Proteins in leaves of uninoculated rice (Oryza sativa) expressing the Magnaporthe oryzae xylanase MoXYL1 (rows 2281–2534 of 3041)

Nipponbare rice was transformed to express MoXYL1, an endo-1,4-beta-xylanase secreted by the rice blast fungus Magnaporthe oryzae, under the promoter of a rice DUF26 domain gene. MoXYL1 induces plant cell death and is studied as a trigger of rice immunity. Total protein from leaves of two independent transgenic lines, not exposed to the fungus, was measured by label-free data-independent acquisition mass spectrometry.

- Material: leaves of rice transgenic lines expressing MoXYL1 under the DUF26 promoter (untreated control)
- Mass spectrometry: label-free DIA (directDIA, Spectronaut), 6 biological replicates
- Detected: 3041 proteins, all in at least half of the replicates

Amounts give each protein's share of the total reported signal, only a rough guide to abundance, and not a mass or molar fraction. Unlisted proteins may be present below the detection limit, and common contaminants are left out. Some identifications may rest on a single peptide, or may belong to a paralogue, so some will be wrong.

2281. Os05g0200100 – Thioredoxin-like 2, chloroplastic  23 ppm
2282. LOC_Os10g38060 – phospholipase D  23 ppm
2283. RIBF – FAD synthetase, chloroplastic  23 ppm
2284. MYBS3 – Transcription factor MYBS3  22 ppm
2285. LOC_Os12g43640 – non-specific serine/threonine protein kinase  22 ppm
2286. HSP17.9B – 17.9 kDa heat shock protein 2  22 ppm
2287. LOC_Os11g04930 – Os11g0146500 protein  22 ppm
2288. LOC_Os03g53710 – Aldose 1-epimerase family protein, expressed  22 ppm
2289. RGP1 – Ras-related protein RGP1  22 ppm
2290. LOC_Os03g02100 – Valine--tRNA ligase, mitochondrial  22 ppm
2291. LOC_Os12g04180 – Os12g0136200 protein  22 ppm
2292. LOC_Os12g27994 – Expressed protein  22 ppm
2293. 4CL2 – 4-coumarate--CoA ligase 2  22 ppm
2294. LOC_Os12g39070 – Os12g0580300 protein  22 ppm
2295. LOC_Os10g42110 – non-specific serine/threonine protein kinase  22 ppm
2296. LOC_Os03g10750 – CUE domain containing protein, expressed  22 ppm
2297. LOC_Os10g42250 – Expressed protein  22 ppm
2298. LOC_Os03g08440 – Small ribosomal subunit protein uS2  22 ppm
2299. LOC_Os10g34350 – Aminotransferase, classes I and II family protein, expressed  22 ppm
2300. Smt2-1 – 24-methylenesterol C-methyltransferase 2  22 ppm
2301. CBP20 – Nuclear cap-binding protein subunit 2  22 ppm
2302. NINJA1 – Protein NINJA homolog 1  22 ppm
2303. DER1 – Derlin-1  22 ppm
2304. LOC_Os03g46710 – FYVE zinc finger family protein, expressed  22 ppm
2305. LOC_Os11g11330 – Expressed protein  22 ppm
2306. LOC_Os12g34500 – Expressed protein  22 ppm
2307. ARF12 – Auxin response factor 12  22 ppm
2308. Os08g0159900 – DEAD-box ATP-dependent RNA helicase 42  22 ppm
2309. LOC_Os03g59990 – Os03g0814500 protein  22 ppm
2310. GLR3.1 – Glutamate receptor 3.1  21 ppm
2311. RF2a – Transcription factor RF2a  21 ppm
2312. LOC_Os03g14280 – Clp amino terminal domain containing protein, expressed  21 ppm
2313. LOC_Os10g36000 – Remorin, C-terminal region family protein, expressed  21 ppm
2314. LOC_Os10g08474 – Cytochrome P450 family protein, expressed  21 ppm
2315. LOC_Os10g03320 – Glycosyltransferase  21 ppm
2316. LOC_Os11g07930 – Os11g0181800 protein  21 ppm
2317. GSTU6 – Probable glutathione S-transferase GSTU6  21 ppm
2318. HSP17.9A – 17.9 kDa class I heat shock protein  21 ppm
2319. CFM3 – CRM-domain containing factor CFM3, chloroplastic/mitochondrial  21 ppm
2320. LOC_Os03g52780 – Expressed protein  21 ppm
2321. Os01g0158000 – Importin subunit alpha-2  21 ppm
2322. LOC_Os03g05420 – MT-A70 family protein, expressed  21 ppm
2323. Os01g0367900 – Probable chromatin-remodeling complex ATPase chain  21 ppm
2324. CPT1 – Coleoptile phototropism protein 1  21 ppm
2325. LOC_Os03g44780 – Elongation factor-like 1  21 ppm
2326. LOC_Os10g37230 – Expressed protein  21 ppm
2327. ACA6 – Probable calcium-transporting ATPase 6, plasma membrane-type  21 ppm
2328. KIN14H – Kinesin-like protein KIN-14H  21 ppm
2329. LOC_Os03g28310 – DnaJ domain containing protein, expressed  21 ppm
2330. UBC5A – Ubiquitin-conjugating enzyme E2 5A  21 ppm
2331. CYL4 – Cyclase-like protein 4  21 ppm
2332. LOC_Os03g09210 – NADH dehydrogenase [ubiquinone] 1 alpha subcomplex subunit 13  21 ppm
2333. LOC_Os03g01730 – Expressed protein  21 ppm
2334. LOC_Os12g07810 – Aldehyde dehydrogenase  21 ppm
2335. LOC_Os11g38990 – Peptidyl-prolyl cis-trans isomerase  21 ppm
2336. LOC_Os11g29870 – Os11g0490900 protein  21 ppm
2337. LOC_Os12g18140 – Os12g0279000 protein  21 ppm
2338. TTA – Protein TITANIA  21 ppm
2339. LTD – Protein LHCP TRANSLOCATION DEFECT  21 ppm
2340. LOC_Os03g48950 – Expressed protein  21 ppm
2341. LOC_Os10g33540 – Long-chain-alcohol oxidase  21 ppm
2342. LOC_Os03g01910 – Nascent polypeptide-associated complex subunit beta  20 ppm
2343. ZHD9 – Zinc-finger homeodomain protein 9  20 ppm
2344. Os01g0495900 – CRS2-associated factor 1, chloroplastic  20 ppm
2345. LOC_Os03g02320 – Os03g0114300 protein  20 ppm
2346. LIR1 – Light-regulated protein, chloroplastic  20 ppm
2347. SPL13 – Squamosa promoter-binding-like protein 13  20 ppm
2348. ADK-B – Adenylate kinase 4  20 ppm
2349. LOC_Os03g52730 – Magnesium-dependent phosphatase-1 family protein, expressed  20 ppm
2350. LOC_Os10g34390 – Uncharacterized ACR, COG1678 family protein, expressed  20 ppm
2351. LOC_Os03g17170 – Os03g0279900 protein  20 ppm
2352. LOC_Os03g13560 – Hydroxyproline-rich glycoprotein family protein, putative, expressed  20 ppm
2353. LOC_Os03g51930 – Expressed protein  20 ppm
2354. LOC_Os03g05260 – Tankyrase 1, putative, expressed  20 ppm
2355. SERR – Serine racemase  20 ppm
2356. LOC_Os03g57854 – BTB/POZ domain containing protein, expressed  20 ppm
2357. LOC_Os11g33270 – Xyloglucan endotransglucosylase/hydrolase  20 ppm
2358. LOC_Os10g01550 – Transposon protein, putative, Mutator sub-class, expressed  20 ppm
2359. PLP2 – Patatin-like protein 2  20 ppm
2360. RSH1 – Putative GTP diphosphokinase RSH1, chloroplastic  20 ppm
2361. LOC_Os11g07916 – Nitrogen fixation protein, putative, expressed  20 ppm
2362. LOC_Os10g39200 – Expressed protein  20 ppm
2363. LOC_Os03g04390 – Pentatricopeptide, putative, expressed  20 ppm
2364. LOC_Os03g21780 – Expressed protein  20 ppm
2365. LOC_Os03g14040 – Expressed protein  20 ppm
2366. Os03g0287800 – Probable glucuronosyltransferase Os03g0287800  20 ppm
2367. LOC_Os03g50110 – Expressed protein  20 ppm
2368. ACBP4 – Acyl-CoA-binding domain-containing protein 4  20 ppm
2369. BRI1 – Brassinosteroid LRR receptor kinase BRI1  20 ppm
2370. LOC_Os11g31890 – protein-serine/threonine phosphatase  20 ppm
2371. LOC_Os03g63310 – Cytochrome P450 71E1, putative, expressed  20 ppm
2372. LOC_Os03g60780 – Armadillo/beta-catenin-like repeat family protein, expressed  20 ppm
2373. LOC_Os11g29850 – ABC transporter family protein, expressed  20 ppm
2374. LOC_Os03g51440 – Leucine Rich Repeat family protein, expressed  20 ppm
2375. LOC_Os03g20170 – ABC transporter family protein, expressed  20 ppm
2376. Os07g0143700 – DEAD-box ATP-dependent RNA helicase 53  20 ppm
2377. LOC_Os11g07490 – Os11g0176100 protein  20 ppm
2378. LOC_Os10g40030 – Oxidoreductase, short chain dehydrogenase/reductase family protein, expressed  20 ppm
2379. CAD6 – Probable cinnamyl alcohol dehydrogenase 6  20 ppm
2380. LOC_Os11g20554 – RNA helicase  20 ppm
2381. Os02g0301000 – Zinc finger CCCH domain-containing protein 15  20 ppm
2382. LOC_Os10g03830 – Expressed protein  20 ppm
2383. CPR2 – NADPH--cytochrome P450 reductase 2  20 ppm
2384. LOC_Os10g06540 – Os10g0154000 protein  20 ppm
2385. LOC_Os12g02390 – Os12g0116000 protein  20 ppm
2386. LOC_Os03g15920 – Expressed protein  19 ppm
2387. Cht2 – Chitinase 2  19 ppm
2388. LOC_Os10g40110 – Chloroplast outer membrane protein, putative, expressed  19 ppm
2389. AT10 – Acyl transferase 10  19 ppm
2390. LOC_Os03g04660 – Cytochrome P450 family protein, expressed  19 ppm
2391. LOC_Os11g01740 – non-specific serine/threonine protein kinase  19 ppm
2392. RGG2 – Guanine nucleotide-binding protein subunit gamma 2  19 ppm
2393. LOC_Os03g11500 – Expressed protein  19 ppm
2394. LOC_Os03g29810 – ATP-dependent Clp protease proteolytic subunit  19 ppm
2395. Os05g0388400 – Putative NAD kinase 3  19 ppm
2396. COPZ1 – Coatomer subunit zeta-1  19 ppm
2397. LOC_Os12g37560 – Phosphoinositide phospholipase C  19 ppm
2398. SWEET16 – Bidirectional sugar transporter SWEET16  19 ppm
2399. PHR2 – Protein PHOSPHATE STARVATION RESPONSE 2  19 ppm
2400. LOC_Os03g15930 – Ubiquitin thioesterase OTU  19 ppm
2401. LOC_Os11g25454 – Glycosyltransferase  19 ppm
2402. YSL14 – Probable metal-nicotianamine transporter YSL14  19 ppm
2403. Os01g0926700 – Probable glucuronosyltransferase Os01g0926700  19 ppm
2404. Os07g0563300 – B3 domain-containing protein Os07g0563300  19 ppm
2405. NPR5 – BTB/POZ domain and ankyrin repeat-containing protein NPR5  19 ppm
2406. Os05g0134300 – Putative RNA polymerase II subunit B1 CTD phosphatase RPAP2 homolog  19 ppm
2407. LOC_Os10g35500 – Expressed protein  19 ppm
2408. RPS21 – Small ribosomal subunit protein eS21  19 ppm
2409. LOC_Os12g07260 – DNA-binding protein, putative, expressed  19 ppm
2410. WDR12 – Ribosome biogenesis protein WDR12 homolog  19 ppm
2411. LOC_Os12g03710 – Heterogeneous nuclear ribonucleoprotein, putative, expressed  19 ppm
2412. LOC_Os11g04520 – PP2A regulatory subunit TAP46  19 ppm
2413. LOC_Os10g35020 – Glycosyltransferase, putative, expressed  19 ppm
2414. ORRM1 – Organelle RRM domain-containing protein 1, chloroplastic  19 ppm
2415. LOC_Os03g47120 – CBS domain-containing protein, putative, expressed  19 ppm
2416. CPS2 – Ent-copalyl diphosphate synthase 2, chloroplastic  19 ppm
2417. LOC_Os03g47790 – Serine/threonine protein phosphatase 2A regulatory subunit  19 ppm
2418. LOC_Os03g03260 – Associated with HOX family protein, expressed  19 ppm
2419. LOC_Os11g33030 – C2 domain containing protein, expressed  19 ppm
2420. LOC_Os03g14400 – Cytochrome P450 family protein, expressed  19 ppm
2421. BIP2 – Heat shock 70 kDa protein BIP2  19 ppm
2422. Os01g0801600 – Probable glycerol-3-phosphate dehydrogenase [NAD(+)] 2, cytosolic  19 ppm
2423. LOC_Os12g21500 – Ribosomal RNA-processing protein 42  19 ppm
2424. LOC_Os10g21000 – Nucleoside phosphatase family protein, putative, expressed  18 ppm
2425. CEST – Protein CHLOROPLAST ENHANCING STRESS TOLERANCE, chloroplastic  18 ppm
2426. SPS3 – Probable sucrose-phosphate synthase 3  18 ppm
2427. LOC_Os03g62670 – Thiopurine S-methyltransferase family protein, expressed  18 ppm
2428. LOC_Os10g42630 – (RAP Annotation release2) NERD domain containing protein  18 ppm
2429. LOC_Os10g38140 – glutathione transferase  18 ppm
2430. Cht5 – Chitinase 5  18 ppm
2431. LOC_Os10g04620 – Hydrolase, alpha/beta fold family protein, putative, expressed  18 ppm
2432. VIPP1 – Membrane-associated protein VIPP1, chloroplastic  18 ppm
2433. LOC_Os03g58290 – Indole-3-glycerol phosphate lyase, chloroplast, putative, expressed  18 ppm
2434. LOC_Os11g06190 – Expressed protein  18 ppm
2435. PRMT7 – Protein arginine N-methyltransferase 7  18 ppm
2436. SPL6 – Squamosa promoter-binding-like protein 6  18 ppm
2437. Os08g0143400 – Lysine-specific histone demethylase 1 homolog 2  18 ppm
2438. LOC_Os12g05420 – Calmodulin-binding family protein, putative, expressed  18 ppm
2439. LOC_Os12g27090 – Expressed protein  18 ppm
2440. LOC_Os03g48100 – Expressed protein  18 ppm
2441. LOC_Os12g18640 – Pentatricopeptide, putative, expressed  18 ppm
2442. MSRA5 – Peptide methionine sulfoxide reductase A5  18 ppm
2443. APX7 – Probable L-ascorbate peroxidase 7, chloroplastic  18 ppm
2444. LOC_Os03g42130 – Os03g0618300 protein  18 ppm
2445. LOC_Os03g63300 – NLI interacting factor, putative, expressed  18 ppm
2446. Os10g0467600 – Eukaryotic translation initiation factor isoform 4E-2  18 ppm
2447. TYW1 – S-adenosyl-L-methionine-dependent tRNA 4-demethylwyosine synthase  18 ppm
2448. LOC_Os12g37510 – Glycosyltransferase  18 ppm
2449. LOC_Os03g52670 – GRAM domain containing protein, expressed  18 ppm
2450. LOC_Os03g20180 – YTH domain-containing family protein  18 ppm
2451. LOC_Os11g31090 – Transferase family protein, putative, expressed  18 ppm
2452. EXPB4 – Expansin-B4  18 ppm
2453. LOC_Os03g06170 – Hsp20/alpha crystallin family protein, expressed  18 ppm
2454. LHP1 – Probable chromo domain-containing protein LHP1  18 ppm
2455. LOC_Os03g15700 – Os03g0263500 protein  18 ppm
2456. LOC_Os11g37900 – 3-ketoacyl-CoA synthase  18 ppm
2457. LOC_Os11g29390 – Bifunctional dihydrofolate reductase-thymidylate synthase  18 ppm
2458. LOC_Os03g64030 – Expressed protein  18 ppm
2459. LOC_Os03g01490 – Expressed protein  18 ppm
2460. LOC_Os10g13670 – RING-type E3 ubiquitin transferase  18 ppm
2461. LOC_Os03g43650 – non-specific serine/threonine protein kinase  18 ppm
2462. LOC_Os10g33920 – Integral membrane protein, putative, expressed  18 ppm
2463. LOC_Os10g41480 – Phospho-2-dehydro-3-deoxyheptonate aldolase  18 ppm
2464. LOC_Os11g32450 – Uncharacterized protein  18 ppm
2465. LOC_Os03g08070 – Copper-translocating P-type ATPase family protein, expressed  18 ppm
2466. LOC_Os03g42820 – LIM domain-containing protein, putative, expressed  18 ppm
2467. LOC_Os11g11020 – Expressed protein  17 ppm
2468. CML18 – Probable calcium-binding protein CML18  17 ppm
2469. URH2 – Probable uridine nucleosidase 2  17 ppm
2470. LOC_Os11g20689 – Ribosomal RNA-processing protein 43  17 ppm
2471. CDKA-1 – Cyclin-dependent kinase A-1  17 ppm
2472. LOC_Os10g21940 – Expressed protein  17 ppm
2473. LOC_Os12g07940 – Expressed protein  17 ppm
2474. LOC_Os10g41460 – Expressed protein  17 ppm
2475. LOC_Os12g01449 – Expressed protein  17 ppm
2476. LOC_Os03g15840 – Glycosyl transferase, group 1 family protein, expressed  17 ppm
2477. LOC_Os11g12330 – NB-ARC domain, putative  17 ppm
2478. LOC_Os03g01710 – Expressed protein  17 ppm
2479. LOC_Os10g33770 – Importin-beta N-terminal domain containing protein  17 ppm
2480. LOC_Os11g37080 – H/ACA ribonucleoprotein complex subunit  17 ppm
2481. LOC_Os03g37470 – MATE efflux family protein, expressed  17 ppm
2482. LOC_Os03g25430 – Expressed protein  17 ppm
2483. LOC_Os12g42300 – Os12g0617800 protein  17 ppm
2484. Os01g0963400 – Thioredoxin Y, chloroplastic  17 ppm
2485. ADA2 – Transcriptional adapter ADA2  17 ppm
2486. SAPK10 – Serine/threonine-protein kinase SAPK10  17 ppm
2487. LOC_Os03g52970 – Deoxyhypusine synthase, putative, expressed  17 ppm
2488. LOC_Os03g26450 – F-actin-capping protein subunit beta  17 ppm
2489. HSFA1 – Heat stress transcription factor A-1  17 ppm
2490. NAS1 – Nicotianamine synthase 1  17 ppm
2491. AMT3-2 – Ammonium transporter 3 member 2  17 ppm
2492. Os01g0257400 – Zinc finger CCCH domain-containing protein 5  17 ppm
2493. LOC_Os03g02750 – Os03g0119300 protein  17 ppm
2494. LOC_Os03g08830 – Expressed protein  17 ppm
2495. Os06g0327300 – Thioredoxin reductase NTRA  17 ppm
2496. LOC_Os10g02490 – NADH-dependent oxidoreductase 2, putative, expressed  17 ppm
2497. LOC_Os10g09990 – Glycosyltransferase  17 ppm
2498. LOC_Os12g34330 – Os12g0527800 protein  17 ppm
2499. Os10g0457500 – Inosine triphosphate pyrophosphatase  17 ppm
2500. TPK3 – Thiamine pyrophosphokinase 3  17 ppm
2501. SAPK4 – Serine/threonine-protein kinase SAPK4  17 ppm
2502. LOC_Os11g06650 – AT5g09850/MYH9_6  17 ppm
2503. Os01g0693900 – Peptidyl-tRNA hydrolase, mitochondrial  17 ppm
2504. TFIIB – Transcription initiation factor IIB  17 ppm
2505. LOC_Os06g48030 – Peroxidase  17 ppm
2506. CPK5 – Calcium-dependent protein kinase 5  17 ppm
2507. ZHD5 – Zinc-finger homeodomain protein 5  17 ppm
2508. HAK23 – Potassium transporter 23  17 ppm
2509. Os05g0113900 – Probable histone H2A.6  17 ppm
2510. LOC_Os03g26250 – Disease resistance N-terminal domain-containing protein  16 ppm
2511. XOAT5 – Xylan O-acetyltransferase 5  16 ppm
2512. LOC_Os10g04580 – GTP-binding protein, putative, expressed  16 ppm
2513. LOC_Os11g42490 – Os11g0644600 protein  16 ppm
2514. LOC_Os03g55250 – Cytochrome P450 81E1, putative, expressed  16 ppm
2515. LOC_Os03g59530 – protein-serine/threonine phosphatase  16 ppm
2516. Os01g0926600 – Probable glucuronosyltransferase Os01g0926600  16 ppm
2517. SIP1-1 – Aquaporin SIP1-1  16 ppm
2518. SSG4 – Protein SUBSTANDARD STARCH GRAIN 4, chloroplastic  16 ppm
2519. CPK17 – Calcium-dependent protein kinase 17  16 ppm
2520. IPK2 – Inositol polyphosphate multikinase IPK2  16 ppm
2521. LOC_Os11g04350 – HSR203J, putative, expressed  16 ppm
2522. LOC_Os12g04150 – Cell death associated protein, putative, expressed  16 ppm
2523. LOC_Os11g05290 – Expressed protein  16 ppm
2524. LOC_Os03g08999 – Os03g0189400 protein  16 ppm
2525. PDIL5-3 – Protein disulfide isomerase-like 5-3  16 ppm
2526. Os04g0179200 – Momilactone A synthase  16 ppm
2527. LOC_Os11g19250 – Expressed protein  16 ppm
2528. SCAMP1 – Secretory carrier-associated membrane protein 1  16 ppm
2529. LOC_Os10g36250 – Os10g0506800 protein  16 ppm
2530. CRK6 – Cysteine-rich receptor-like protein kinase 6  16 ppm
2531. LOC_Os03g58580 – Nodulin family protein, putative, expressed  16 ppm
2532. TOP3B – DNA topoisomerase 3-beta  16 ppm
2533. GF14D – 14-3-3-like protein GF14-D  16 ppm
2534. Os03g0698800 – Zinc finger CCCH domain-containing protein 24  16 ppm